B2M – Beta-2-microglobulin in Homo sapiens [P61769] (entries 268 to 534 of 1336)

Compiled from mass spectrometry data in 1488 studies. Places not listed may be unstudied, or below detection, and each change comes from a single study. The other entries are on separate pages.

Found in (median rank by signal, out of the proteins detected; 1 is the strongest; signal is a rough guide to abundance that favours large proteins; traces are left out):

  skin mast cells; #600 of 2900 (1 study)
  NCI-H1975 cells; #830 of 5500 (2 studies, 440 to 1200)
  SCC61 cells; #640 of 3300 (1 study)
  HaCaT cells; #780 of 4900 (6 studies, 140 to 2000)
  colon submucosa/wall; #620 of 3000 (1 study)
  dermis; #320 of 810 (1 study)
  AC16 cells; #910 of 6500 (2 studies, 840 to 980)
  HUVEC; #920 of 6500 (5 studies, 320 to 2100)
  liver; #790 of 4800 (15 studies, middle half 580 to 1400)
  bronchial epithelial cells (Homo sapiens with Severe acute respiratory syndrome coronavirus 2); #840 of 5400 (1 study)
  A549 cells (Homo sapiens with Severe acute respiratory syndrome coronavirus 2); #860 of 5500 (2 studies, 560 to 1200)
  bronchial epithelial cells (Homo sapiens with Severe acute respiratory syndrome-related coronavirus); #850 of 5400 (1 study)
  cortex-derived Silk-Ovarioids; #280 of 580 (1 study)
  A431/CCKBR cells; #700 of 3500 (1 study)
  B cells; #780 of 4400 (2 studies, 480 to 1100)
  cytotrophoblast progenitor cells; #640 of 2900 (1 study)
  honeycomb cyst airway; #710 of 3500 (1 study)
  iPSC-derived macrophages; #800 of 4500 (4 studies, 300 to 2800)
  HCA2 fibroblasts; #530 of 2000 (1 study)
  skin fibroblasts; #770 of 4100 (8 studies, middle half 630 to 1300)
  AML blasts; #920 of 5800 (2 studies, 340 to 1500)
  conventional CD4+ T cells; #660 of 3000 (1 study)
  lung adenocarcinoma cells; #1000 of 7100 (2 studies, 690 to 1400)
  HMC3 cells; #1100 of 8100 (2 studies, 840 to 1300)
  MelJuSo cells; #860 of 5000 (2 studies, 400 to 1300)
  Panc 10.05 cells; #900 of 5500 (1 study)
  colon; #800 of 4300 (7 studies, 100 to 2300)
  liver endothelial cells; #1100 of 8400 (1 study)
  epidermis of skin equivalent; #740 of 3700 (1 study)
  outer annulus fibrosus; #480 of 1500 (1 study)
  MM.1S cells; #930 of 5600 (8 studies, middle half 310 to 2300)
  OMM2.5 cells; #720 of 3400 (1 study)
  buccal epithelial cells; #260 of 440 (1 study)
  ovary; #750 of 3600 (2 studies, 690 to 810)
  SUIT-2 cells; #600 of 2300 (2 studies, 530 to 670)
  iPSC-derived myoblasts; #950 of 5700 (1 study)
  epithelium overlying fibroblastic foci; #630 of 2500 (1 study)
  MIA PaCa-2 cells; #910 of 5200 (5 studies, 730 to 5000)
  SaOS-2 cells; #920 of 5400 (2 studies, 680 to 1200)
  cardiac endothelial cells; #1200 of 8400 (1 study)
  pancreatic cancer cell lines; #750 of 3500 (1 study)
  mesenchymal stem cells; #880 of 4800 (4 studies, 630 to 3100)
  umbilical vein endothelial cells; #680 of 2900 (5 studies, 86 to 1700)
  temporal artery; #830 of 4200 (1 study)
  Jurkat cells; #960 of 5600 (17 studies, middle half 560 to 1400)
  bone marrow plasma cells; #900 of 4900 (2 studies, 150 to 1600)
  HSB-2 cells; #740 of 3300 (1 study)
  HUVEC-CS cells; #990 of 5900 (1 study)
  PANC-1 and stellate cell co-culture; #600 of 2200 (1 study)
  small airway; #670 of 2600 (1 study)
  diffuse intrinsic pontine glioma cells; #750 of 3300 (1 study)
  RKO cells; #1100 of 7000 (5 studies, 770 to 4800)
  CD3+ T cells; #730 of 3100 (1 study)
  THP-1 cells (Homo sapiens with Semliki Forest virus); #920 of 4900 (1 study)
  synovial fibroblasts; #840 of 4100 (2 studies, 440 to 1200)
  primary hepatocytes; #930 of 4900 (3 studies, 360 to 940)
  breast; #860 of 4200 (4 studies, 560 to 3800)
  OVCAR-3 cells; #1100 of 7300 (3 studies, 980 to 2700)
  HSC-6 cells; #760 of 3200 (1 study)
  H1299 cells; #1100 of 7300 (3 studies, 1000 to 3600)
  Burkitt lymphoma tumor; #930 of 4900 (1 study)
  BJ-5ta cells; #1100 of 6400 (1 study)
  adipose tissue mast cells; #730 of 3000 (1 study)
  blood; #600 of 2000 (2 studies, 350 to 840)
  mitral valve; #580 of 1900 (2 studies, 300 to 860)
  stratum corneum; #800 of 3500 (1 study)
  nasal mucosa; #660 of 2400 (2 studies, 260 to 1100)
  THP-1 macrophages; #760 of 3200 (11 studies, middle half 230 to 940)
  meningioma; #540 of 1600 (2 studies, 490 to 590)
  meibomian gland carcinoma cells; #830 of 3800 (1 study)
  blood outgrowth endothelial cells; #1200 of 8300 (1 study)
  BLM cells; #1200 of 7700 (1 study)
  gingiva; #520 of 1400 (1 study)
  PC-3 cells; #1200 of 7200 (6 studies, 720 to 2100)
  hepatocyte spheroids; #780 of 3200 (3 studies, 590 to 1900)
  BT12 cells; #670 of 2400 (1 study)
  epithelial cells; #740 of 2900 (1 study)
  alveoli; #520 of 1400 (1 study)
  jejunal mucosa; #1100 of 6400 (1 study)
  KYSE-270 cells; #1300 of 8300 (1 study)
  left ventricle; #980 of 5000 (5 studies, 730 to 1500)
  skin; #580 of 1800 (15 studies, middle half 370 to 640)
  tonsil; #830 of 3600 (2 studies, 660 to 1000)
  colon organoids; #800 of 3300 (3 studies, 300 to 3600)
  vertebra; #1100 of 5700 (1 study)
  occipital artery; #910 of 4200 (1 study)
  tumor pericytes; #1100 of 5600 (1 study)
  mammary gland; #430 of 950 (1 study)
  right ventricle myocardium; #720 of 2600 (1 study)
  nasal epithelium ALI culture (Homo sapiens with Severe acute respiratory syndrome coronavirus 2); #930 of 4300 (1 study)
  brain; #950 of 4500 (4 studies, 740 to 1900)
  MDA-MB-231 cells; #910 of 4100 (31 studies, middle half 410 to 1400)
  podocytes; #700 of 2400 (1 study)
  B-ALL cells; #610 of 1800 (1 study)
  chorionic villus; #370 of 680 (1 study)
  RD cells; #1300 of 7700 (2 studies)
  cerebellar cortex; #560 of 1500 (1 study)
  lymph node perfusate; #560 of 1500 (1 study)
  OMM2.3 cells; #830 of 3300 (1 study)
  OCI-AML3 cells; #960 of 4300 (3 studies, 690 to 1200)
  MDA-MB-468 cells; #1000 of 5000 (2 studies, 700 to 1400)
  iPSC-derived microglia; #990 of 4500 (2 studies, 610 to 1400)
  dermal fibroblasts; #1100 of 5300 (8 studies, middle half 400 to 1600)
  Caki-1 cells; #710 of 2300 (2 studies, 200 to 1200)
  BeWo b30 cells; #940 of 4000 (1 study)
  metastatic pancreatic ductal adenocarcinoma tumor; #1200 of 7000 (1 study)
  HK-2 cells; #1000 of 4600 (2 studies, 170 to 1900)
  MRC-5 cells; #890 of 3500 (3 studies, 480 to 2200)
  articular chondrocytes; #940 of 4000 (2 studies, 120 to 1800)
  U-87 MG cells; #1100 of 5200 (4 studies, 540 to 1500)
  C1R cells; #710 of 2200 (1 study)
  decidua; #650 of 1900 (1 study)
  hTERT RPE-1 cells; #1300 of 7100 (3 studies, 810 to 4800)
  prostate tumor orthograft (Homo sapiens with Mus musculus); #820 of 3000 (1 study)
  keratinocytes; #970 of 4100 (6 studies, 660 to 2600)
  exocrine pancreas parenchyma; #750 of 2500 (1 study)
  kidney endothelial cells; #1400 of 8500 (1 study)
  placental villi (Homo sapiens with Zika virus); #860 of 3200 (1 study)
  placental villi; #870 of 3200 (1 study)
  duodenum; #560 of 1300 (2 studies, 310 to 800)
  OSU-CLL cells; #440 of 840 (1 study)
  MFM223 and MDA-MB-231 cells; #1300 of 6900 (1 study)
  Huh7 xenograft tumor (Homo sapiens with Mus musculus); #1000 of 4400 (1 study)
  LGG275 astrocytoma cells; #1100 of 5300 (1 study)
  colorectal adenoma; #1100 of 5200 (2 studies, 500 to 1700)
  esophagus; #900 of 3400 (5 studies, 570 to 2200)
  ALL-SIL cells; #890 of 3300 (1 study)
  lung; #860 of 3100 (9 studies, middle half 420 to 1000)
  medulla-derived Silk-Ovarioids; #380 of 580 (1 study)
  LOUCY cells; #940 of 3600 (1 study)
  Merkel cell carcinoma xenograft tumor (Homo sapiens with Mus musculus); #1600 of 11000 (1 study)
  CaOV3 cells; #1100 of 5000 (1 study)
  ACHN cells; #920 of 3400 (1 study)
  N/TERT-1 keratinocytes; #1300 of 6900 (1 study)
  RPE1 cells; #970 of 3800 (4 studies, 510 to 1800)
  HL-60 cells; #1200 of 5400 (5 studies, 230 to 3300)
  nasal epithelium ALI culture; #1000 of 4300 (1 study)
  lung airway cells; #620 of 1500 (1 study)
  anus; #820 of 2600 (1 study)
  myotubes; #980 of 3700 (2 studies, 610 to 1300)
  SK-N-SH cells (Homo sapiens with Japanese encephalitis virus); #920 of 3200 (1 study)
  cholangiocytes; #1400 of 7500 (1 study)
  RPTEC/TERT1 cells; #950 of 3300 (2 studies, 460 to 1400)
  MOLT-16 cells; #960 of 3400 (1 study)
  tumor; #1300 of 6200 (1 study)
  right atrium; #1200 of 5200 (2 studies, 690 to 1700)
  glomerulus; #670 of 1600 (6 studies, 91 to 890)
  organotypic epidermis; #1400 of 6700 (1 study)
  aortic endothelial cells; #1300 of 6100 (2 studies, 1100 to 1600)
  MEG-01 cells; #1400 of 7300 (2 studies, 430 to 2400)
  U1 cells (Homo sapiens with Human immunodeficiency virus 1); #1400 of 6400 (1 study)
  Caki-2 cells; #970 of 3300 (1 study)
  HPDE cells; #860 of 2500 (1 study)
  SK-MEL-28 cells; #960 of 3100 (1 study)
  melanoma tumor; #900 of 2700 (1 study)
  SW480 cells; #1500 of 7400 (6 studies, 550 to 4200)
  brown adipocytes; #960 of 3100 (1 study)
  glioblastoma stem cells; #940 of 2900 (2 studies, 900 to 990)
  HPAC cells; #850 of 2400 (3 studies, 650 to 3100)
  gingival crevicular fluid; #520 of 880 (1 study)
  pancreas; #1300 of 5500 (4 studies, 880 to 2500)
  brain endothelial cells; #1600 of 8500 (1 study)
  skeletal muscle myotubes; #1100 of 3600 (1 study)
  ileum; #1000 of 3500 (1 study)
  H441 cells; #1500 of 7600 (3 studies, 780 to 2700)
  LPS141 cells; #1400 of 6600 (1 study)
  PEER cells; #1000 of 3400 (1 study)
  skeletal muscle; #960 of 2800 (6 studies, 640 to 1900)
  occipital cortex; #1100 of 3800 (1 study)
  NCI-H292 cells; #1400 of 6000 (1 study)
  pancreatic tumor epithelium; #1000 of 3200 (1 study)
  breast tumor; #1300 of 4900 (3 studies, 800 to 2600)
  medulla oblongata; #990 of 2900 (1 study)
  NB1 cells; #1700 of 8300 (2 studies, 1400 to 2000)
  skull bone marrow; #1200 of 4300 (1 study)
  Flp-In 293 cells; #1600 of 7700 (1 study)
  colon cancer cells; #1500 of 6100 (1 study)
  craniopharyngioma; #1100 of 3600 (1 study)
  wound fluid; #510 of 750 (1 study)
  lung endothelial cells; #1700 of 8500 (1 study)
  skeletal muscle fibers; #930 of 2400 (3 studies, 760 to 1100)
  liver spheroids; #1100 of 3600 (2 studies, 790 to 1500)
  myoblasts (Homo sapiens with Zika virus); #1100 of 3300 (1 study)
  spleen; #1100 of 3200 (1 study)
  NCI-H660 cells; #1900 of 9500 (1 study)
  myoblasts; #1100 of 3400 (1 study)
  peripheral blood leukocytes; #1200 of 4100 (1 study)
  Kasumi-1 cells; #1400 of 5200 (2 studies, 1300 to 1500)
  brain microvascular endothelial cells; #1600 of 6500 (2 studies, 670 to 2500)
  PSN1 cells; #1800 of 8900 (1 study)
  induced hepatocytes; #1500 of 5900 (1 study)
  HPB-ALL cells; #1100 of 3200 (1 study)
  A375 cells; #1500 of 5900 (12 studies, middle half 1000 to 2100)
  3D bone model; #1100 of 3300 (1 study)
  coronary artery; #590 of 880 (1 study)
  proximal tubular epithelial cells; #1600 of 6400 (1 study)
  leukocytes; #590 of 880 (1 study)
  H4 neuroglioma cells; #1200 of 3500 (1 study)
  lens; #620 of 980 (1 study)
  OV81.2 cells; #1700 of 7200 (1 study)
  left ventricle myocardium; #1000 of 2700 (1 study)
  NCI-H23 cells; #1500 of 5400 (2 studies)
  UT-7 cells; #1500 of 5900 (1 study)
  HCC38 cells; #620 of 960 (1 study)
  adrenal gland; #1600 of 6300 (3 studies, 410 to 1900)
  meninges; #1100 of 2800 (2 studies, 890 to 1200)
  LN-229 cells; #890 of 2000 (2 studies, 710 to 1100)
  gastric cancer cell lines; #1700 of 7500 (1 study)
  hepatocytes; #1200 of 3800 (6 studies, 700 to 1500)
  ERα-CALUX cells; #1400 of 4700 (1 study)
  dental pulp stem cells; #1300 of 4400 (1 study)
  dorsolateral prefrontal cortex; #1100 of 2800 (1 study)
  Tig120 fibroblasts; #1200 of 3500 (1 study)
  NCI-H838 cells; #1100 of 3100 (1 study)
  A549 cells (Homo sapiens with Influenza A virus); #1700 of 7100 (4 studies, 430 to 3200)
  iPSC-derived cardiomyocytes; #1600 of 6200 (3 studies, 570 to 4200)
  SK-N-SH cells (Homo sapiens with West Nile virus); #1200 of 3200 (1 study)
  pancreatic β-like cell spheroids; #1000 of 2400 (1 study)
  NP/inner annulus fibrosus; #650 of 990 (1 study)
  inner annulus fibrosus; #660 of 970 (1 study)
  BEAS-2B cells; #1500 of 5100 (2 studies, 580 to 2500)
  soleus muscle; #1400 of 4700 (2 studies, 750 to 2200)
  peripheral blood mononuclear cells; #1600 of 5900 (5 studies, 43 to 3500)
  NCI-H2030 cells; #1600 of 5600 (2 studies, 540 to 2700)
  ECRF24 cells; #1200 of 3300 (1 study)
  TT cells; #1900 of 8100 (1 study)
  low-density neutrophils; #1200 of 3200 (1 study)
  MCF7-TR cells; #1200 of 3100 (1 study)
  UM-UC-3 cells; #1600 of 5200 (1 study)
  cancer-associated fibroblasts; #1800 of 6700 (2 studies, 1600 to 2000)
  143B cells; #1500 of 4500 (1 study)
  CHLA-266 cells; #1100 of 2700 (1 study)
  astrocytes; #1500 of 4800 (2 studies, 460 to 2600)
  MV4-11 cells; #1700 of 6300 (6 studies, 210 to 2500)
  K029A cells; #1800 of 6600 (1 study)
  lymphoblastoid cells; #1300 of 3600 (2 studies, 1000 to 1600)
  pancreatic stellate cells; #1100 of 2600 (2 studies, 530 to 1700)
  NCI-H1650 cells; #1300 of 3300 (1 study)
  HCT116 cells; #1700 of 5700 (25 studies, middle half 1200 to 2900)
  KMS-34 cells; #1500 of 4700 (1 study)
  C-28/I2 cells; #1400 of 3800 (1 study)
  HepG2 cells; #1700 of 6200 (19 studies, middle half 1100 to 2200)
  N/TERT keratinocytes; #1500 of 4700 (1 study)
  OECM-1 cells; #1900 of 6700 (1 study)
  KARPAS-45 cells; #1300 of 3400 (1 study)
  CCRF-CEM cells; #1400 of 3600 (1 study)
  iPSC-derived astrocytes; #1900 of 6800 (4 studies, 790 to 3000)
  olfactory bulb; #1300 of 3000 (2 studies, 890 to 1600)
  A549-ACE2 cells; #1700 of 5400 (2 studies, 840 to 2500)
  cardiac microtissue; #1300 of 3300 (1 study)
  QBI-293 cells; #1900 of 7000 (1 study)
  AsPC-1 cells; #1600 of 4600 (2 studies, 800 to 2400)
  T-REx-293 cells; #2200 of 8900 (1 study)
  AGS cells; #1700 of 5300 (3 studies, 940 to 1800)
  A2780 cells; #1800 of 6100 (4 studies, 960 to 4300)
  P12-ICHIKAWA cells; #1400 of 3300 (1 study)
  fibroblasts; #1800 of 5700 (6 studies, 220 to 3600)
  SK-N-SH cells; #1400 of 3300 (1 study)
  LNCaP AI cells; #1900 of 6700 (1 study)
  renal proximal tubular epithelial cells (Homo sapiens with BK polyomavirus); #2000 of 7500 (1 study)
  Calu-3 cells; #2000 of 7400 (2 studies, 1900 to 2200)
  renal proximal tubular epithelial cells; #2100 of 7500 (1 study)
  A549-ACE2 cells (Homo sapiens with Severe acute respiratory syndrome coronavirus 2); #1800 of 5400 (2 studies, 880 to 2600)
  synovial membrane; #2000 of 7000 (1 study)
  SQ20B cells; #1400 of 3200 (1 study)
  A-498 cells; #1800 of 5300 (2 studies, 790 to 2700)
  SF188 cells; #1300 of 2800 (1 study)